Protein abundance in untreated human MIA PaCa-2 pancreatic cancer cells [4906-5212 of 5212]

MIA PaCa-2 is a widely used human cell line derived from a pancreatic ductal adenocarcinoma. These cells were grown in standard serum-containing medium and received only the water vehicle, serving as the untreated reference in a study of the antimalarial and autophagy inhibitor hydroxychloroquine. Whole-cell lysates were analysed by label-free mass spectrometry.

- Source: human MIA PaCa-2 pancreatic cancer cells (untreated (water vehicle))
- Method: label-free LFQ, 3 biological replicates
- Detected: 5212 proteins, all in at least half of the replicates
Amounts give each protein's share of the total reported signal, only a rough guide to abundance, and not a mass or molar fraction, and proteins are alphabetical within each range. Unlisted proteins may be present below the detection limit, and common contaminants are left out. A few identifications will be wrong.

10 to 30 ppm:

| Gene | Protein id | Description |
| --- | --- | --- |
| APBB1 | O00213 | Amyloid beta precursor protein binding family B member 1 |
| CEP131 | Q9UPN4 | Centrosomal protein of 131 kDa |
| COQ8B | Q96D53 | Atypical kinase COQ8B, mitochondrial |
| DEPDC1B | Q8WUY9 | DEP domain-containing protein 1B |
| DHX34 | Q14147 | Probable ATP-dependent RNA helicase DHX34 |
| HMGCR | P04035 | 3-hydroxy-3-methylglutaryl-coenzyme A reductase |
| KCTD10 | Q9H3F6 | BTB/POZ domain-containing adapter for CUL3-mediated RhoA degradation protein 3 |
| KDM2A | Q9Y2K7 | Lysine-specific demethylase 2A |
| MAPKAPK3 | Q16644 | MAP kinase-activated protein kinase 3 |
| MGAT4B | Q9UQ53 | Alpha-1,3-mannosyl-glycoprotein 4-beta-N-acetylglucosaminyltransferase B |
| MLLT11 | Q13015 | Protein AF1q |
| MYO1B | O43795 | Unconventional myosin-Ib |
| NFRKB | Q6P4R8 | Nuclear factor related to kappa-B-binding protein |
| NT5DC3 | Q86UY8 | 5'-nucleotidase domain-containing protein 3 |
| NUBPL | Q8TB37 | Iron-sulfur cluster transfer protein NUBPL |
| PKP4 | Q99569 | Plakophilin-4 |
| PTCD1 | O75127 | Pentatricopeptide repeat-containing protein 1, mitochondrial |
| RC3H1 | Q5TC82 | Roquin-1 |
| RCCD1 | A6NED2 | RCC1 domain-containing protein 1 |
| RGS4 | P49798 | Regulator of G-protein signaling 4 |
| RICTOR | Q6R327 | Rapamycin-insensitive companion of mTOR |
| SELENOS | Q9BQE4 | Selenoprotein S |
| SPTY2D1 | Q68D10 | Protein SPT2 homolog |
| SYTL2 | Q9HCH5 | Synaptotagmin-like protein 2 |
| TAF5 | Q15542 | Transcription initiation factor TFIID subunit 5 |
| TEX30 | Q5JUR7 | Testis-expressed protein 30 |
| TSR3 | Q9UJK0 | 18S rRNA aminocarboxypropyltransferase |
| UBAC1 | Q9BSL1 | Ubiquitin-associated domain-containing protein 1 |
| YIPF3 | Q9GZM5 | Protein YIPF3 |
| ZNF609 | O15014 | Zinc finger protein 609 |
| ZNF768 | Q9H5H4 | Zinc finger protein 768 |
| ZNF771 | Q7L3S4 | Zinc finger protein 771 |
| ZNF845/ZNF761/ZNF468/… | Q96IR2 | Zinc finger protein 845 |

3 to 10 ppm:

| Gene | Accession | Description |
| --- | --- | --- |
| ABL1 | P00519 | Tyrosine-protein kinase ABL1 |
| ACAD10 | Q6JQN1 | Acyl-CoA dehydrogenase family member 10 |
| ACD | Q96AP0 | Adrenocortical dysplasia protein homolog |
| ACP6 | Q9NPH0 | Lysophosphatidic acid phosphatase type 6 |
| ACTMAP | Q5BKX5 | Actin maturation protease |
| AEBP2 | Q6ZN18 | Zinc finger protein AEBP2 |
| AFAP1 | Q8N556 | Actin filament-associated protein 1 |
| AFTPH | Q6ULP2 | Aftiphilin |
| ALG10B/ALG10 | Q5I7T1 | Dol-P-Glc:Glc(2)Man(9)GlcNAc(2)-PP-Dol alpha-1,2-glucosyltransferase |
| ALKBH4 | Q9NXW9 | Alpha-ketoglutarate-dependent dioxygenase alkB homolog 4 |
| ALKBH6 | Q3KRA9 | Probable RNA/DNA demethylase ALKBH6 |
| AMBRA1 | Q9C0C7 | Activating molecule in BECN1-regulated autophagy protein 1 |
| AMOTL2 | Q9Y2J4 | Angiomotin-like protein 2 |
| AMZ2 | Q86W34 | Archaemetzincin-2 |
| ANKRD16 | Q6P6B7 | Ankyrin repeat domain-containing protein 16 |
| ANKRD52 | Q8NB46 | Serine/threonine-protein phosphatase 6 regulatory ankyrin repeat subunit C |
| ARAP1 | Q96P48 | Arf-GAP with Rho-GAP domain, ANK repeat and PH domain-containing protein 1 |
| ARFRP1 | Q13795 | ADP-ribosylation factor-related protein 1 |
| ARHGEF12 | Q9NZN5 | Rho guanine nucleotide exchange factor 12 |
| ARID2 | Q68CP9 | AT-rich interactive domain-containing protein 2 |
| ARL6 | Q9H0F7 | ADP-ribosylation factor-like protein 6 |
| ARL6IP6 | Q8N6S5 | ADP-ribosylation factor-like protein 6-interacting protein 6 |
| ARSA | P15289 | Arylsulfatase A |
| ASB6 | Q9NWX5 | Ankyrin repeat and SOCS box protein 6 |
| ATG2A | Q2TAZ0 | Autophagy-related protein 2 homolog A |
| ATM | Q13315 | Serine-protein kinase ATM |
| AVL9 | Q8NBF6 | Late secretory pathway protein AVL9 homolog |
| BAG1 | Q99933 | BAG family molecular chaperone regulator 1 |
| BCL2L1 | Q07817 | Bcl-2-like protein 1 |
| BCL9 | O00512 | B-cell CLL/lymphoma 9 protein |
| BIRC2 | Q13490 | Baculoviral IAP repeat-containing protein 2 |
| BNIP2/ATCAY | Q12982 | BCL2/adenovirus E1B 19 kDa protein-interacting protein 2 |
| C17orf75 | Q9HAS0 | Protein Njmu-R1 |
| C2CD2 | Q9Y426 | C2 domain-containing protein 2 |
| C3orf38 | Q5JPI3 | Uncharacterized protein C3orf38 |
| CAMKK2 | Q96RR4 | Calcium/calmodulin-dependent protein kinase kinase 2 |
| CAMKMT | Q7Z624 | Calmodulin-lysine N-methyltransferase |
| CASTOR2 | A6NHX0 | Cytosolic arginine sensor for mTORC1 subunit 2 |
| CCDC91 | Q7Z6B0 | Coiled-coil domain-containing protein 91 |
| CDK19 | Q9BWU1 | Cyclin-dependent kinase 19 |
| CENPM | Q9NSP4 | Centromere protein M |
| CEP350 | Q5VT06 | Centrosome-associated protein 350 |
| CHTF18 | Q8WVB6 | Chromosome transmission fidelity protein 18 homolog |
| CIAO3 | Q9H6Q4 | Cytosolic iron-sulfur assembly component 3 |
| CLCN3 | P51790 | H(+)/Cl(-) exchange transporter 3 |
| CLU | P10909 | Clusterin |
| CNPY4 | Q8N129 | Protein canopy homolog 4 |
| COG2 | Q14746 | Conserved oligomeric Golgi complex subunit 2 |
| COG3 | Q96JB2 | Conserved oligomeric Golgi complex subunit 3 |
| COMTD1 | Q86VU5 | Catechol O-methyltransferase domain-containing protein 1 |
| CPS1 | P31327 | Carbamoyl-phosphate synthase [ammonia], mitochondrial |
| CPT1A | P50416 | Carnitine O-palmitoyltransferase 1, liver isoform |
| CRISPLD2 | Q9H0B8 | Cysteine-rich secretory protein LCCL domain-containing 2 |
| CTDSPL2 | Q05D32 | CTD small phosphatase-like protein 2 |
| CYB5R4 | Q7L1T6 | Cytochrome b5 reductase 4 |
| CYHR1 | Q6ZMK1 | Cysteine and histidine-rich protein 1 |
| DCP2 | Q8IU60 | m7GpppN-mRNA hydrolase |
| DENND6A | Q8IWF6 | Protein DENND6A |
| DHX32 | Q7L7V1 | Putative pre-mRNA-splicing factor ATP-dependent RNA helicase DHX32 |
| DHX35 | Q9H5Z1 | Probable ATP-dependent RNA helicase DHX35 |
| DHX40 | Q8IX18 | Probable ATP-dependent RNA helicase DHX40 |
| DIP2A | Q14689 | Disco-interacting protein 2 homolog A |
| DPP7 | Q9UHL4 | Dipeptidyl peptidase 2 |
| DPY19L1 | Q2PZI1 | Protein C-mannosyl-transferase DPY19L1 |
| DSCC1 | Q9BVC3 | Sister chromatid cohesion protein DCC1 |
| DTNBP1 | Q96EV8 | Dysbindin |
| EDEM3 | Q9BZQ6 | ER degradation-enhancing alpha-mannosidase-like protein 3 |
| EEF1AKMT2 | Q5JPI9 | EEF1A lysine methyltransferase 2 |
| EHBP1L1 | Q8N3D4 | EH domain-binding protein 1-like protein 1 |
| EPG5 | Q9HCE0 | Ectopic P granules protein 5 homolog |
| EPHB4 | P54760 | Ephrin type-B receptor 4 |
| EPN2 | O95208 | Epsin-2 |
| ERBB2 | P04626 | Receptor tyrosine-protein kinase erbB-2 |
| ERCC4 | Q92889 | DNA repair endonuclease XPF |
| EXOC6 | Q8TAG9 | Exocyst complex component 6 |
| EXOC6B | Q9Y2D4 | Exocyst complex component 6B |
| EYA3 | Q99504 | Protein phosphatase EYA3 |
| F11R | Q9Y624 | Junctional adhesion molecule A |
| FAS | P25445 | Tumor necrosis factor receptor superfamily member 6 |
| FBRS | Q9HAH7 | Probable fibrosin-1 |
| FBXL8 | Q96CD0 | F-box/LRR-repeat protein 8 |
| FBXO38 | Q6PIJ6 | F-box only protein 38 |
| FBXO4 | Q9UKT5 | F-box only protein 4 |
| FIRRM | Q9NSG2 | FIGNL1-interacting regulator of recombination and mitosis |
| FKBP14 | Q9NWM8 | Peptidyl-prolyl cis-trans isomerase FKBP14 |
| GATM | P50440 | Glycine amidinotransferase, mitochondrial |
| GEMIN2 | O14893 | Gem-associated protein 2 |
| GFER | P55789 | FAD-linked sulfhydryl oxidase ALR |
| GGA3 | Q9NZ52 | ADP-ribosylation factor-binding protein GGA3 |
| GSDME | O60443 | Gasdermin-E |
| GSKIP | Q9P0R6 | GSK3B-interacting protein |
| GXYLT1 | Q4G148 | Glucoside xylosyltransferase 1 |
| HAUS2 | Q9NVX0 | HAUS augmin-like complex subunit 2 |
| HAUS3 | Q68CZ6 | HAUS augmin-like complex subunit 3 |
| HAUS4 | Q9H6D7 | HAUS augmin-like complex subunit 4 |
| HDAC8 | Q9BY41 | Histone deacetylase 8 |
| HELZ | P42694 | Probable helicase with zinc finger domain |
| HEMK2 | Q9Y5N5 | Methyltransferase HEMK2 |
| HIRIP3 | Q9BW71 | HIRA-interacting protein 3 |
| HMGXB4 | Q9UGU5 | HMG domain-containing protein 4 |
| HOMER1 | Q86YM7 | Homer protein homolog 1 |
| IFIT2 | P09913 | Interferon-induced protein with tetratricopeptide repeats 2 |
| IFT20 | Q8IY31 | Intraflagellar transport protein 20 homolog |
| IFT74 | Q96LB3 | Intraflagellar transport protein 74 homolog |
| IL27RA | Q6UWB1 | Interleukin-27 receptor subunit alpha |
| ILRUN | Q9H6K1 | Protein ILRUN |
| IMPA2 | O14732 | Inositol monophosphatase 2 |
| INPP4A | Q96PE3 | Inositol polyphosphate-4-phosphatase type I A |
| ISG20 | Q96AZ6 | Interferon-stimulated gene 20 kDa protein |
| JUP | P14923 | Junction plakoglobin |
| KCNAB2 | Q13303 | Voltage-gated potassium channel subunit beta-2 |
| KDM1B | Q8NB78 | Lysine-specific histone demethylase 2 |
| KDM4B | O94953 | Lysine-specific demethylase 4B |
| KIF1C | O43896 | Kinesin-like protein KIF1C |
| KLHDC3 | Q9BQ90 | Kelch domain-containing protein 3 |
| KLHL26 | Q53HC5 | Kelch-like protein 26 |
| LHPP | Q9H008 | Phospholysine phosphohistidine inorganic pyrophosphate phosphatase |
| LONP2 | Q86WA8 | Lon protease homolog 2, peroxisomal |
| LPCAT4 | Q643R3 | Lysophospholipid acyltransferase LPCAT4 |
| LRP10 | Q7Z4F1 | Low-density lipoprotein receptor-related protein 10 |
| LRRC8D | Q7L1W4 | Volume-regulated anion channel subunit LRRC8D |
| LYSMD2 | Q8IV50 | LysM and putative peptidoglycan-binding domain-containing protein 2 |
| MAPRE2 | Q15555 | Microtubule-associated protein RP/EB family member 2 |
| MEF2D | Q14814 | Myocyte-specific enhancer factor 2D |
| METTL26 | Q96S19 | Methyltransferase-like 26 |
| MICU1 | Q9BPX6 | Calcium uptake protein 1, mitochondrial |
| MIEF1 | Q9NQG6 | Mitochondrial dynamics protein MIEF1 |
| MINPP1 | Q9UNW1 | Multiple inositol polyphosphate phosphatase 1 |
| MLH1 | P40692 | DNA mismatch repair protein Mlh1 |
| MPP1 | Q00013 | 55 kDa erythrocyte membrane protein |
| MRC2 | Q9UBG0 | C-type mannose receptor 2 |
| MRM2 | Q9UI43 | rRNA methyltransferase 2, mitochondrial |
| MT-ND4 | P03905 | NADH-ubiquinone oxidoreductase chain 4 |
| MT-ND5 | P03915 | NADH-ubiquinone oxidoreductase chain 5 |
| MTIF3 | Q9H2K0 | Translation initiation factor IF-3, mitochondrial |
| MTMR3 | Q13615 | Phosphatidylinositol-3,5-bisphosphate 3-phosphatase MTMR3 |
| MTO1 | Q9Y2Z2 | 5-taurinomethyluridine-[tRNA] synthase subunit MTO1, mitochondrial |
| MUC1 | P15941 | Mucin-1 |
| MYBL2 | P10244 | Myb-related protein B |
| MYO10 | Q9HD67 | Unconventional myosin-X |
| NAT1 | P18440 | Arylamine N-acetyltransferase 1 |
| NDOR1 | Q9UHB4 | NADPH-dependent diflavin oxidoreductase 1 |
| NDUFAF6 | Q330K2 | NADH dehydrogenase (ubiquinone) complex I, assembly factor 6 |
| NECTIN3 | Q9NQS3 | Nectin-3 |
| NEIL2 | Q969S2 | Endonuclease 8-like 2 |
| NEPRO | Q6NW34 | Nucleolus and neural progenitor protein |
| NFKBIB | Q15653 | NF-kappa-B inhibitor beta |
| NHSL1 | Q5SYE7 | NHS-like protein 1 |
| NSMCE3 | Q96MG7 | Non-structural maintenance of chromosomes element 3 homolog |
| NTHL1 | P78549 | Endonuclease III-like protein 1 |
| OPA3 | Q9H6K4 | Optic atrophy 3 protein |
| OSBPL2 | Q9H1P3 | Oxysterol-binding protein-related protein 2 |
| OSCP1 | Q8WVF1 | Protein OSCP1 |
| PAM | P19021 | Peptidyl-glycine alpha-amidating monooxygenase |
| PANX1 | Q96RD7 | Pannexin-1 |
| PATJ | Q8NI35 | InaD-like protein |
| PAWR | Q96IZ0 | PRKC apoptosis WT1 regulator protein |
| PAXIP1 | Q6ZW49 | PAX-interacting protein 1 |
| PBX2/PBX1 | P40425 | Pre-B-cell leukemia transcription factor 2 |
| PEX1 | O43933 | Peroxisomal ATPase PEX1 |
| PEX6 | Q13608 | Peroxisomal ATPase PEX6 |
| PFKFB4 | Q16877 | 6-phosphofructo-2-kinase/fructose-2,6-bisphosphatase 4 |
| PHLDB1 | Q86UU1 | Pleckstrin homology-like domain family B member 1 |
| PHRF1 | Q9P1Y6 | PHD and RING finger domain-containing protein 1 |
| PHYKPL | Q8IUZ5 | 5-phosphohydroxy-L-lysine phospho-lyase |
| PIAS4 | Q8N2W9 | E3 SUMO-protein ligase PIAS4 |
| PIEZO1 | Q92508 | Piezo-type mechanosensitive ion channel component 1 |
| PIGU | Q9H490 | GPI-anchor transamidase component PIGU |
| PIK3CA | P42336 | Phosphatidylinositol 4,5-bisphosphate 3-kinase catalytic subunit alpha isoform |
| PIK3R2 | O00459 | Phosphatidylinositol 3-kinase regulatory subunit beta |
| PIKFYVE | Q9Y2I7 | 1-phosphatidylinositol 3-phosphate 5-kinase |
| PIP4K2A | P48426 | Phosphatidylinositol 5-phosphate 4-kinase type-2 alpha |
| PKN3 | Q6P5Z2 | Serine/threonine-protein kinase N3 |
| PLD2 | O14939 | Phospholipase D2 |
| PNPLA2 | Q96AD5 | Patatin-like phospholipase domain-containing protein 2 |
| POMT1 | Q9Y6A1 | Protein O-mannosyl-transferase 1 |
| PPCDC | Q96CD2 | Phosphopantothenoylcysteine decarboxylase |
| PPP1R35 | Q8TAP8 | Protein phosphatase 1 regulatory subunit 35 |
| PPT2 | Q9UMR5 | Lysosomal thioesterase PPT2 |
| PRDM10 | Q9NQV6 | PR domain zinc finger protein 10 |
| PRDM8 | Q9NQV8 | PR domain zinc finger protein 8 |
| PRKAG2 | Q9UGJ0 | 5'-AMP-activated protein kinase subunit gamma-2 |
| PXK | Q7Z7A4 | PX domain-containing protein kinase-like protein |
| RAB24 | Q969Q5 | Ras-related protein Rab-24 |
| RAD54L2 | Q9Y4B4 | Helicase ARIP4 |
| RALBP1 | Q15311 | RalA-binding protein 1 |
| RALGAPA1 | Q6GYQ0 | Ral GTPase-activating protein subunit alpha-1 |
| RASSF8 | Q8NHQ8 | Ras association domain-containing protein 8 |
| RECQL5 | O94762 | ATP-dependent DNA helicase Q5 |
| RELL1 | Q8IUW5 | RELT-like protein 1 |
| RIGI | O95786 | Antiviral innate immune response receptor RIG-I |
| RPP25 | Q9BUL9 | Ribonuclease P protein subunit p25 |
| RPUSD3 | Q6P087 | Mitochondrial mRNA pseudouridine synthase RPUSD3 |
| RPUSD4 | Q96CM3 | Pseudouridylate synthase RPUSD4, mitochondrial |
| RUSC1 | Q9BVN2 | AP-4 complex accessory subunit RUSC1 |
| SAP30 | O75446 | Histone deacetylase complex subunit SAP30 |
| SEC14L1 | Q92503 | SEC14-like protein 1 |
| SELENON | Q9NZV5 | Selenoprotein N |
| SENP6 | Q9GZR1 | Sentrin-specific protease 6 |
| SEPTIN3 | Q9UH03 | Neuronal-specific septin-3 |
| SFR1 | Q86XK3 | Swi5-dependent recombination DNA repair protein 1 homolog |
| SH2D5 | Q6ZV89 | SH2 domain-containing protein 5 |
| SIK3 | Q9Y2K2 | Serine/threonine-protein kinase SIK3 |
| SIKE1 | Q9BRV8 | Suppressor of IKBKE 1 |
| SIN3B | O75182 | Paired amphipathic helix protein Sin3b |
| SIRT3 | Q9NTG7 | NAD-dependent protein deacetylase sirtuin-3, mitochondrial |
| SKP2 | Q13309 | S-phase kinase-associated protein 2 |
| SLC12A9 | Q9BXP2 | Solute carrier family 12 member 9 |
| SLC2A3/SLC2A14 | P11169 | Solute carrier family 2, facilitated glucose transporter member 3 |
| SLC30A6 | Q6NXT4 | Zinc transporter 6 |
| SLC30A9 | Q6PML9 | Proton-coupled zinc antiporter SLC30A9, mitochondrial |
| SLMAP | Q14BN4 | Sarcolemmal membrane-associated protein |
| SMG5 | Q9UPR3 | Nonsense-mediated mRNA decay factor SMG5 |
| SMIM20 | Q8N5G0 | Small integral membrane protein 20 |
| SMYD4 | Q8IYR2 | Protein-lysine N-methyltransferase SMYD4 |
| SNRNP27 | Q8WVK2 | U4/U6.U5 small nuclear ribonucleoprotein 27 kDa protein |
| SNX14 | Q9Y5W7 | Sorting nexin-14 |
| SNX15 | Q9NRS6 | Sorting nexin-15 |
| SOWAHC | Q53LP3 | Ankyrin repeat domain-containing protein SOWAHC |
| SRCAP | Q6ZRS2 | Helicase SRCAP |
| ST6GALNAC4 | Q9H4F1 | Alpha-N-acetyl-neuraminyl-2,3-beta-galactosyl-1,3-N-acetyl-galactosaminide alpha-2,6-sialyltransferase |
| STAMBPL1 | Q96FJ0 | AMSH-like protease |
| STAU2 | Q9NUL3 | Double-stranded RNA-binding protein Staufen homolog 2 |
| STK38L | Q9Y2H1 | Serine/threonine-protein kinase 38-like |
| STK39 | Q9UEW8 | STE20/SPS1-related proline-alanine-rich protein kinase |
| SUDS3 | Q9H7L9 | Sin3 histone deacetylase corepressor complex component SDS3 |
| SUPT7L | O94864 | STAGA complex 65 subunit gamma |
| TADA1 | Q96BN2 | Transcriptional adapter 1 |
| TAF8 | Q7Z7C8 | Transcription initiation factor TFIID subunit 8 |
| TARBP1 | Q13395 | tRNA (guanosine(18)-2'-O)-methyltransferase TARBP1 |
| TDRD3 | Q9H7E2 | Tudor domain-containing protein 3 |
| TEX2 | Q8IWB9 | Testis-expressed protein 2 |
| TIMELESS | Q9UNS1 | Protein timeless homolog |
| TMEM161B | Q8NDZ6 | Transmembrane protein 161B |
| TMEM59 | Q9BXS4 | Transmembrane protein 59 |
| TMEM63B | Q5T3F8 | Mechanosensitive cation channel TMEM63B |
| TMEM68 | Q96MH6 | DGAT1/2-independent enzyme synthesizing storage lipids |
| TMX2 | Q9Y320 | Thioredoxin-related transmembrane protein 2 |
| TOR2A | Q5JU69 | Torsin-2A |
| TPRN | Q4KMQ1 | Taperin |
| TRIM55 | Q9BYV6 | Tripartite motif-containing protein 55 |
| TRIP4 | Q15650 | Activating signal cointegrator 1 |
| TRPT1 | Q86TN4 | tRNA 2'-phosphotransferase 1 |
| TSPYL2 | Q9H2G4 | Testis-specific Y-encoded-like protein 2 |
| TTC33 | Q6PID6 | Tetratricopeptide repeat protein 33 |
| TUSC2 | O75896 | Tumor suppressor candidate 2 |
| TXNRD3 | Q86VQ6 | Thioredoxin reductase 3 |
| UBR7 | Q8N806 | Putative E3 ubiquitin-protein ligase UBR7 |
| UNC119 | Q13432 | Protein unc-119 homolog A |
| UPRT | Q96BW1 | Uracil phosphoribosyltransferase homolog |
| UQCC1 | Q9NVA1 | Ubiquinol-cytochrome c reductase complex assembly factor 1 |
| USP1 | O94782 | Ubiquitin carboxyl-terminal hydrolase 1 |
| USP6NL | Q92738 | USP6 N-terminal-like protein |
| VPS13C | Q709C8 | Intermembrane lipid transfer protein VPS13C |
| VPS39 | Q96JC1 | Vam6/Vps39-like protein |
| VTI1A | Q96AJ9 | Vesicle transport through interaction with t-SNAREs homolog 1A |
| WDR47 | O94967 | WD repeat-containing protein 47 |
| WDR7 | Q9Y4E6 | WD repeat-containing protein 7 |
| WDR89 | Q96FK6 | WD repeat-containing protein 89 |
| XPR1 | Q9UBH6 | Solute carrier family 53 member 1 |
| XRCC3 | O43542 | DNA repair protein XRCC3 |
| YAE1 | Q9NRH1 | Protein YAE1 homolog |
| ZBTB21 | Q9ULJ3 | Zinc finger and BTB domain-containing protein 21 |
| ZBTB8OS | Q8IWT0 | Protein archease |
| ZC2HC1A | Q96GY0 | Zinc finger C2HC domain-containing protein 1A |
| ZCCHC9 | Q8N567 | Zinc finger CCHC domain-containing protein 9 |
| ZER1 | Q7Z7L7 | Protein zer-1 homolog |
| ZFC3H1 | O60293 | Zinc finger C3H1 domain-containing protein |
| ZFP36L2 | P47974 | mRNA decay activator protein ZFP36L2 |
| ZKSCAN1 | P17029 | Zinc finger protein with KRAB and SCAN domains 1 |
| ZKSCAN8 | Q15776 | Zinc finger protein with KRAB and SCAN domains 8 |

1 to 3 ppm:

| Gene name | Accession | Name |
| --- | --- | --- |
| BTD | P43251 | Biotinidase |
| CD14 | P08571 | Monocyte differentiation antigen CD14 |
| KLHDC10 | Q6PID8 | Kelch domain-containing protein 10 |